CAIR

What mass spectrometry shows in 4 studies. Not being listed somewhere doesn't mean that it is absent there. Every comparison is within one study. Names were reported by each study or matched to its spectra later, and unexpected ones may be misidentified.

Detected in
- UOK262 cells (Homo sapiens)	1 study
- prostate tumor xenograft (Homo sapiens with Mus musculus)	1 study
- liver (Mus musculus)	1 study
- fetal brain (Mus musculus)	1 study
- fetal liver (Mus musculus)	1 study
- placenta (Mus musculus)	1 study